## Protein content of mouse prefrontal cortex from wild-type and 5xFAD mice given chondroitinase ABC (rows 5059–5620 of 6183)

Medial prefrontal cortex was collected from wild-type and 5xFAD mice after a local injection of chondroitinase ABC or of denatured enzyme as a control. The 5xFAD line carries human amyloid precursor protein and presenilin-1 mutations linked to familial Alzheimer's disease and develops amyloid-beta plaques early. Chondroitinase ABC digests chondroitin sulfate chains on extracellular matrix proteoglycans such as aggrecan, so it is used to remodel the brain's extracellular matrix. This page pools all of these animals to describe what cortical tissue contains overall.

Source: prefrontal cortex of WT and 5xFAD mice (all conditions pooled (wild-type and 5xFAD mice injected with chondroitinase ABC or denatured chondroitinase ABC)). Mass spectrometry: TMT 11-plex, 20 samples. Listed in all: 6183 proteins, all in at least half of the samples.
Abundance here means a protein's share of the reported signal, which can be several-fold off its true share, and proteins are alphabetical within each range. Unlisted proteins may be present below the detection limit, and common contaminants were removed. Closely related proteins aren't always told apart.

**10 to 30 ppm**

| Gene name | Accession |
| --- | --- |
| 4833439L19Rik | D3Z1F7 |
| A0A2S0DFH5 | A0A2S0DFH5 |
| Aamp | J3QN89 |
| Aasdhppt | Q9CQF6 |
| Abca9 | Q8K449 |
| Abcc4 | E9Q467 |
| Abcg1 | A0A494B9N8 |
| Abhd17c | Q8VCV1 |
| Abhd5 | Q9DBL9 |
| Acad10 | Q9CRH8 |
| Ache | B9UIT4 |
| Acp1 | Q9D358 |
| Alox5ap | P30355 |
| Amfr | Q3U007 |
| Amz2 | B1AT60 |
| Anapc13 | Q8R034 |
| Anapc2 | Q6ZPR8 |
| Ankh | Q9JHZ2 |
| Ankrd50 | Q3TRT7 |
| Aoc3 | O70423 |
| Ap1s2 | Q3TIV9 |
| Ap4b1 | A0A0G2JFY6 |
| Ap4s1 | Q9WVL1 |
| Apc2 | G5E832 |
| Arf1 | P84078 |
| Arf3 | P61205 |
| Arhgap10 | Q6Y5D8 |
| Arhgap31 | A6X8Z5 |
| Arhgef10 | Q8C033 |
| Arl10 | Q9QXJ4 |
| Armcx2 | Q8BTE9 |
| Asb13 | Q8VBX0 |
| Atf2 | Q640L6 |
| Atg13 | Q91YI1 |
| Atpaf2 | Q91YY4 |
| B4gat1 | Q8BWP8 |
| B630019K06Rik | Q8C8L2 |
| Bckdk | A0A0U1RNL7 |
| Bcl2l2 | P70345 |
| Bgn | Q7TMW3 |
| Bltp2 | Q5SYL3 |
| Bptf | Q8CFX5 |
| Brat1 | E9QLK3 |
| Brd3 | Q05DR7 |
| Brix1 | Q9DCA5 |
| C1qtnf4 | Q8R066 |
| C2cd2 | E9Q3C1 |
| Cabp1 | D3Z1M4 |
| Cacna1c | A0A087WS40 |
| Cacnb2 | Q32MF3 |
| Camlg | P49070 |
| Cand2 | Q6ZQ73 |
| Capn7 | Q9R1S8 |
| Car11 | Q541E9 |
| Cask | O70589 |
| Cck | P09240 |
| Ccnh | Q3UUW5 |
| Ccser2 | S4R211 |
| Cdh4 | P39038 |
| Cdk13 | Q69ZA1 |
| Cdk5r1 | Q8BKY0 |
| Cdk7 | Q3THG5 |
| Celf3 | Q8CIN6 |
| Cep97 | Q9CZ62 |
| Cers6 | H3BL08 |
| Chd8 | Q09XV5 |
| Chmp1b1 | Q99LU0 |
| Chuk | Q3TPN9 |
| Cic | Q924A2 |
| Clcn7 | Q6RUT9 |
| Clec16a | Q80U30 |
| Clptm1l | Q8BXA5 |
| Clstn2 | Q9ER65 |
| Cnih2 | O35089 |
| Cnot11 | Q8C9T0 |
| Cobll1 | Q3UMF0 |
| Cog2 | Q3TAN4 |
| Cog4 | Q8R1U1 |
| Cog8 | Q3U5F9 |
| Colgalt1 | Q8K297 |
| Cox19 | A0A0G2JFK4 |
| Cpeb4 | Q7TN98 |
| Cpq | Q9WVJ3 |
| Cracd | Q5PR69 |
| Creb1 | Q62347 |
| Crip1 | P63254 |
| Csdc2 | Q91YQ3 |
| Csf1r | Q0P635 |
| Cstf2t | Q8C7E9 |
| Ctbp2 | Q3UIX8 |
| Ctps2 | P70303 |
| Cttnbp2nl | Q99LJ0 |
| Cux1 | Q5BL05 |
| Cwf19l1 | A0A494B9Q5 |
| Cyp2j9 | Q924D1 |
| D130043K22Rik | Q3UFC3 |
| Dab1 | F2Z465 |
| Dact3 | Q0PHV7 |
| Dapk3 | Q05A21 |
| Dcaf6 | Q9DC22 |
| Dcun1d4 | Q8C5X2 |
| Degs1 | O09005 |
| Dennd6b | Q9D9V7 |
| Desi1 | Q9CQT7 |
| Dido1 | Q8C9B9 |
| Dlg1 | E9Q9H0 |
| Dnajc27 | Q8CFP6 |
| Dnajc9 | Q91WN1 |
| Dner | Q8JZM4 |
| Dpcd | Q8BPA8 |
| Dph1 | Q5NCQ5 |
| Dut | Q9CQ43 |
| Dync1i1 | O88485 |
| Dynll1 | P63168 |
| Eif4g1 | E9Q9E1 |
| Eif5a2 | Q8BGY2 |
| Elac1 | Q8VEB6 |
| Emc7 | Q9EP72 |
| Eno3 | Q4FK59 |
| Enpp1 | P06802 |
| Ep400 | Q8CHI8 |
| Ephx4 | Q6IE26 |
| Exosc10 | Q8R2R0 |
| Exosc6 | Q8BTW3 |
| Exosc7 | Q9D0M0 |
| Exosc8 | Q9D753 |
| Fads3 | A0A159AK85 |
| Faim | A0A087WRH2 |
| Fam107a | Q78TU8 |
| Fam110b | Q8C739 |
| Fam117b | Q3U3E2 |
| Fam126a | Q3U2M0 |
| Fam20b | Q8VCS3 |
| Fam217b | A2AJW5 |
| Fbxl2 | Q8BH16 |
| Fbxo44 | G3UZT3 |
| Fbxo7 | Q3UD93 |
| Fcrls | Q9EQY5 |
| Fdft1 | A0A571BEK9 |
| Fdx1 | Q4FZG2 |
| Fdx2 | Q9CPW2 |
| Fem1b | Q9Z2G0 |
| Fermt3 | Q3TEE6 |
| Fgfr1 | Q8CIM9 |
| Fhod3 | Q76LL6 |
| Flcn | Q8QZS3 |
| Flnc | Q8VHX6 |
| Flot2 | Q60634 |
| Flywch1 | A0A2I3BRL2 |
| Fmo1 | P50285 |
| Foxg1 | Q60987 |
| Frmd8 | Q3UFK8 |
| Frmpd4 | A2AFR3 |
| G6pc3 | Q6NSQ9 |
| Gadd45gip1 | Q9CR59 |
| Gan | F6TZU3 |
| Gbp5 | Q8BMN7 |
| Gcc1 | Q9D4H2 |
| Gfer | A0A3Q4EGL6 |
| Gfm2 | Q8R2Q4 |
| Git2 | E9PVA6 |
| Gm37240 | E9QAY5 |
| Gm45808 | A0A1B0GSH8 |
| Gm5124 | Q8C000 |
| Gm5244 | A0A494BA26 |
| Gng11 | P61953 |
| Gnl3l | Q6PGG6 |
| Gnpat | Q3UBU1 |
| Golga1 | Q66JW2 |
| Golph3 | Q9CRA5 |
| Gorasp1 | Q91X51 |
| Gosr1 | O88630 |
| Gpam | Q61586 |
| Gpr107 | Q3UQH1 |
| Gpr89 | Q8BS95 |
| Gramd4 | Q8CB44 |
| Grb10 | Q5SUW3 |
| Gria1 | C9K0Y3 |
| Grip2 | G3XA20 |
| Gsg1l | D3Z7H4 |
| Gstm4 | Q8R5I6 |
| Gstm6 | G5E8M7 |
| Gtf2b | Q3ULN2 |
| Gtf3c3 | Q3TMP1 |
| Gtpbp3 | E9PWV7 |
| H2ac21 | Q64522 |
| Hap1 | O35668 |
| Hcn3 | O88705 |
| Hdac1 | O09106 |
| Hexdc | F6UV46 |
| Hexim1 | Q8R409 |
| Hikeshi | Q9DD02 |
| Hlcs | A0A2I3BPG4 |
| Hmgn5 | Q9JL35 |
| Hook2 | Q3UWV9 |
| Hspb8 | Q9JK92 |
| Hykk | Q5U5V2 |
| Ica1l | A0A087WSM1 |
| Ifi35 | Q9D8C4 |
| Ifit2 | Q6GTM0 |
| Ift140 | E9Q682 |
| Ift56 | Q8BS45 |
| Ighm | P01872 |
| Ighv9-3 | A0A0B4J1J5 |
| Igkv3-7 | A0A075B5N9 |
| Immt | Q8CAQ8 |
| Impdh1 | E0CYE2 |
| Inpp5b | Q8K337 |
| Inpp5k | Q8C5L6 |
| Ints7 | A0A0R4J0E4 |
| Itih5 | Q8BJD1 |
| Iws1 | A0A1D5RLV0 |
| Kazn | Q69ZS8 |
| Kbtbd2 | G3X9X1 |
| Kcna3 | P16390 |
| Kcnb2 | A6H8H5 |
| Kcnc1 | P15388 |
| Kcnd1 | Q03719 |
| Kcnj11 | Q61743 |
| Kcnn3 | Q45FA7 |
| Kcnt1 | A2AHB7 |
| Kcnt2 | D3Z649 |
| Kctd13 | Q8BGV7 |
| Kctd17 | E0CYD2 |
| Kctd3 | Q8BFX3 |
| Kctd6 | Q8BNL5 |
| Kdm2a | P59997 |
| Khk | A0A0J9YUK6 |
| Kif1c | Q8VI89 |
| Klhl5 | A0A0G2JEQ1 |
| Kmt2d | A0A0A0MQ73 |
| Lamb1 | B9EKB0 |
| Lamtor3 | Q542I7 |
| Larp6 | Q8BN59 |
| Lass1 | A2RT05 |
| Ldah | A0A1W2P7T7 |
| Lhfpl4 | Q5U4E0 |
| Lias | Q99M04 |
| Lima1 | Q8CD09 |
| Limk1 | Q3UR47 |
| Lipa | Q6PDR1 |
| Lpl | Q3UCZ2 |
| Lrba | E9Q3Y4 |
| Lrig1 | B7ZP45 |
| Lrrc14 | D6REG8 |
| Lrrc20 | Q8CI70 |
| Lrrc49 | Q91YK0 |
| Lrrfip1 | E9Q9T1 |
| Lrrtm3 | Q8BZ81 |
| Lsm8 | Q6ZWM4 |
| Lurap1 | Q9D6I9 |
| Ly6c1 | A0A087WNZ5 |
| Lyn | Q8CEI0 |
| Lysmd2 | Q9D7V2 |
| Maco1 | Q7TQE6 |
| Magee1 | Q6PCZ4 |
| Magi2 | A0A0G2JEG6 |
| Mal2 | Q2KHK7 |
| Man2a1 | P27046 |
| Man2b1 | Q3TBM1 |
| Map3k2 | G5E8L8 |
| Map3k7 | Q543B5 |
| Mapk11 | Q6PG57 |
| Mapkap1 | Q8BKH7 |
| Mast4 | Q811L6 |
| Mavs | Q8VCF0 |
| Mcc | G3UW40 |
| Mcee | Q9D1I5 |
| Mdk | Q8BN87 |
| Med23 | Q80YQ2 |
| Mef2a | Q60929 |
| Mef2c | Q8CFN5 |
| Mef2d | E9Q5E0 |
| Mest | D3Z383 |
| Mettl13 | Q91YR5 |
| Mettl3 | Q8C3P7 |
| Mfsd6 | F6U3S2 |
| mKIAA0032 | Q80U90 |
| Mllt11 | P97783 |
| Mmgt1 | Q8K273 |
| Mmrn2 | A6H6E2 |
| Mpi | Q3V100 |
| Mpv17 | F8WHT5 |
| Mrc1 | Q2HZ94 |
| Mrpl1 | Q99N96 |
| Mrpl24 | Q9CQ06 |
| Mrpl28 | Q9D1B9 |
| Mrpl58 | A2A6T4 |
| Mrps24 | Q9CQV5 |
| Msl1 | Q6PDM1 |
| Msto1 | Q2YDW2 |
| Mta3 | Q3TY62 |
| Mtmr10 | Q7TPM9 |
| Mtres1 | Q9CQF4 |
| Myl1 | Q545T7 |
| Naglu | O88325 |
| Nat8l | A0A0R4J0R4 |
| ND2 | M1VMU3 |
| Ndc1 | J3QPB5 |
| Ndk3 | Q9JIK8 |
| Ndufaf6 | A2AIL4 |
| Ndufaf8 | A2AMZ4 |
| Necab3 | Q9D6J4 |
| Nelfcd | Q922L6 |
| Neto1 | Q8R4I7 |
| Nfkb1 | P25799 |
| Nhsl2 | B1AXH1 |
| Nicn1 | Q9CQM0 |
| Nme7 | Q9QXL8 |
| Nrxn3 | Q6P9K9 |
| Nsg2 | P47759 |
| Nt5c1a | A3KFX0 |
| Ntmt1 | A0A0A6YXY1 |
| Ntpcr | Q9CQA9 |
| Nuak1 | Q641K5 |
| Nudt17 | Q9CWD3 |
| Nudt18 | Q3U2V3 |
| Nudt19 | P11930 |
| Nudt5 | A2ATT5 |
| Nup35 | A2ATJ2 |
| Nup37 | Q9CWU9 |
| Nxn | P97346 |
| Nxph1 | Q61200 |
| Nxt2 | Q3UNA4 |
| Opalin | Q7M750 |
| Optn | Q8K3K8 |
| Orm1 | Q60590 |
| Osgep | A0A0R4J1Y3 |
| Otub2 | Q9CQX0 |
| Otulinl | A0A2I3BPS6 |
| P01665 | P01665 |
| P2rx7 | C8YIX4 |
| Pak6 | Q3ULB5 |
| Palld | Q9ET54 |
| Pank2 | Q3TIG7 |
| Papola | Q3V141 |
| Parp14 | Q2EMV9 |
| Parp3 | A0A5H1ZRP0 |
| Pbx1 | D9J2V6 |
| Pcbd1 | P61458 |
| Pcdh19 | E9Q5E1 |
| Pcdh8 | Q7TSK3 |
| Pcdhga12 | Q91XY7 |
| Pde6d | Q3URU9 |
| Pds5a | E9QPI5 |
| Pecam1 | Q8CAW4 |
| Penk | P22005 |
| Phactr2 | Q3UTF8 |
| Phax | G5E8V8 |
| Phlpp2 | J3QM82 |
| Pih1d1 | Q9CQJ2 |
| Pik3c2a | Q61194 |
| Pisd | Q8BSF4 |
| Pkib | Q8BNE5 |
| Pklr | G3X925 |
| Plch1 | A0A0A0MQM2 |
| Pld2 | Q5SXG5 |
| Plekhg5 | B1AS67 |
| Plekho1 | Q9JIY0 |
| Pmch | Q80ZR6 |
| Pnck | Q3UYI0 |
| Pofut1 | Q3UXG7 |
| Pofut2 | A0A1W2P7Z1 |
| Pomgnt2 | Q8BW41 |
| Porcn | Q05CC9 |
| Ppig | Q3UZ38 |
| Ppil4 | Q9D3J1 |
| Ppm1k | Q8BXN7 |
| Ppp1r10 | Q80W00 |
| Ppp2r2b | A0A668KLA9 |
| Ppwd1 | Q8CEC6 |
| Prag1 | Q571I4 |
| Prelid3b | Q9CYY7 |
| Prkab2 | Q6PAM0 |
| Prkci | Q62074 |
| Prkg1 | A0A5F8MPU4 |
| Prmt3 | Q922H1 |
| Prom1 | A0A0R4J0B0 |
| Prpf38b | Q80SY5 |
| Prps1l1 | Q32M04 |
| Prr7 | Q3V0I2 |
| Psen2 | A0A0R4J1F2 |
| Psme4 | Q5SSW2 |
| Ptcd2 | Q8R3K3 |
| Ptk7 | Q8BKG3 |
| Ptpdc1 | A0A5F8MPG6 |
| Ptpn12 | P35831 |
| Pus1 | D3Z092 |
| Q3UE31 | Q3UE31 |
| Q5EBG8 | Q5EBG8 |
| Q8C1I9 | Q8C1I9 |
| Q8CDN1 | Q8CDN1 |
| Q8QZV8 | Q8QZV8 |
| Q8VE95 | Q8VE95 |
| Q9DB22 | Q9DB22 |
| Qrich1 | G3X8R5 |
| R3hdm1 | B9EHE8 |
| Rab11a | Q0PD45 |
| Ralgps1 | A2AR50 |
| Ralyl | Q8BTF8 |
| Ramac | Q9CQY2 |
| Ranbp10 | A0A0R4J0G4 |
| Rbbp5 | A0A0R4J2B6 |
| Rbm5 | Q91YE7 |
| Rbm6 | Q5DTS4 |
| Rbms1 | Q3TTX8 |
| Rc3h1 | Q3UT88 |
| Rc3h2 | A2AVP4 |
| Rfx3 | G5E890 |
| Rgs3 | Q9DC04 |
| Rgs8 | D3Z289 |
| Rint1 | Q8BZ36 |
| Riox1 | Q9JJF3 |
| Ripor2 | A6PW28 |
| Rnf112 | Q96DY5 |
| Rnf114 | Q9ET26 |
| Rnf185 | Q91YT2 |
| Rnf34 | A0A0G2JGK8 |
| Rnps1 | Q62150 |
| Romo1 | P60603 |
| Rpa2 | Q99KL9 |
| Rpe | Q8VEE0 |
| Rpp14 | J3QMX0 |
| Rps6kb2 | D3YWB8 |
| Rraga | Q80X95 |
| Rragb | Q6NTA4 |
| Rragd | B1AWT2 |
| Rspry1 | Q8BVR6 |
| Rtl8c | Q9D6I0 |
| S100a4 | A0A0G2JGD2 |
| Sap30l | Q5SQF8 |
| Sat2 | Q6P8J2 |
| Sbf2 | E9PXF8 |
| Scly | F6ZFP8 |
| Scoc | Q78YZ6 |
| Sdc3 | Q64519 |
| Sdcbp | Q3TWV1 |
| Sdf2 | Q9DCT5 |
| Selenot | P62342 |
| Sema4b | Q8BIR6 |
| Setd1a | E9PYH6 |
| Sfr1 | E3WH30 |
| Sfxn4 | Q925N1 |
| Sh2d3c | Q9QZS8 |
| Sh3bp4 | Q921I6 |
| Shd | A0A286YE05 |
| Shtn1 | Q8K2Q9 |
| Slc25a36 | Q922G0 |
| Slc26a6 | A0A087WS07 |
| Slc35g2 | D3YVE8 |
| Slc6a8 | E9Q151 |
| Slit1 | E9QAW9 |
| Slit2 | Q9R1B9 |
| Slitrk2 | Q14DP8 |
| Smarcad1 | Q04692 |
| Smarcal1 | Q8BJL0 |
| Smg9 | Q9DB90 |
| Smim12 | Q78RX3 |
| Smyd3 | Q3TR55 |
| Snrk | D3Z1F6 |
| Snrpd1 | P62315 |
| Snx25 | E9Q1K0 |
| Sos2 | S4R2C4 |
| Spcs3 | Q6ZWQ7 |
| Specc1l | A0A0R4J0J8 |
| Spen | Q62504 |
| Sptlc1 | Q3TTW4 |
| Srsf9 | Q9D0B0 |
| Stab1 | E5RKB6 |
| Stac2 | Q8R1B0 |
| Stard10 | E9PVP0 |
| Stk10 | A1A553 |
| Stk4 | Q9JI11 |
| Sts | P50427 |
| Sult1a1 | E9QNL5 |
| Sumo2 | H7BWX9 |
| Sybu | Q8BHS8 |
| Syt4 | P40749 |
| Syt6 | Q6P1H9 |
| Tapt1 | A0A0G2JG34 |
| Tatdn1 | A0A0R4J1E8 |
| Tbc1d22a | Q8R5A6 |
| Tbc1d22b | Q80VE5 |
| Tcaim | G3X983 |
| Tcf20 | Q9EPQ8 |
| Tenm3 | G3X907 |
| Tgoln1 | Q62313 |
| Tgs1 | Q923W1 |
| Thoc3 | Q8VE80 |
| Timm17a | Q545U2 |
| Timmdc1 | Q8BUY5 |
| Tlr2 | G3X8Y8 |
| Tm7sf2 | E0CX74 |
| Tmem11 | E9Q933 |
| Tmem135 | Q9CYV5 |
| Tmem160 | Q9D938 |
| Tmem181a | A0A338P7C9 |
| Tmem19 | A0A1W2P7Q0 |
| Tmem214 | Q8BM55 |
| Tmem263 | Q9DAM7 |
| Tmem70 | Q921N7 |
| Tmlhe | Q91ZE0 |
| Tnfaip3 | Q3U695 |
| Tnfaip8 | D3Z325 |
| Tnfaip8l3 | Q3TBL6 |
| Tnk2 | A0A0R4J1L0 |
| Toe1 | Q9D2E2 |
| Top3b | Q3UJF5 |
| Tor1a | Q9ER39 |
| Tor1b | Q3TAL5 |
| Tpbg | Q9Z0L0 |
| Tpd52l1 | O54818 |
| Tpgs2 | E9PUD7 |
| Trappc2l | Q9JME7 |
| Trir | Q9D735 |
| Trmt1 | E9PWD4 |
| Trmt1l | A0A0R4J0U8 |
| Trmu | Q9DAT5 |
| Tro | Q99PH7 |
| Trpc4ap | Q3TB80 |
| Tsc22d3 | B1AVF2 |
| Tspan5 | P62080 |
| Ttc33 | D3Z1T8 |
| Tusc2 | Q542N4 |
| Tut7 | Q5BLK4 |
| Uba52 | B0LAC2 |
| Ube2e1 | A0A286YE31 |
| Ubr5 | E9Q2H1 |
| Ulk1 | A0A0R4J0B3 |
| Unc119 | Q3V299 |
| Unc13c | Q8K0T7 |
| Urm1 | Q9D2P4 |
| Uros | Q3TPL3 |
| Use1 | E9Q496 |
| Usp27x | C4IXT3 |
| Usp30 | A0A0G2JDF7 |
| V9GZG5 | V9GZG5 |
| Wdr24 | Q8CFJ9 |
| Wdr43 | Q6ZQL4 |
| Wdr59 | Q8C0M0 |
| Wdr81 | K4DI77 |
| Wdtc1 | Q8JZZ2 |
| Wls | Q6DID7 |
| Wsb2 | O54929 |
| Xab2 | Q3UKP5 |
| Xpo4 | Q9ESJ0 |
| Xpo6 | Q8CHG0 |
| Xpr1 | E2J868 |
| Xrcc5 | Q9CRI5 |
| Yes1 | Q3TJI7 |
| Yy1 | Q00899 |
| Zbed5 | D3Z5B1 |
| Zbtb20 | Q8K0L9 |
| Zfyve19 | Q4KL52 |
| Zmym3 | B0R077 |
| Zmynd8 | A2A484 |
| Znf207 | Q9JMD0 |
| Znf428 | Q8C1M2 |
| Znf622 | Q91VY9 |
| Znf706 | Q9D115 |
| Znf830 | Q8R1N0 |
| Zw10 | O54692 |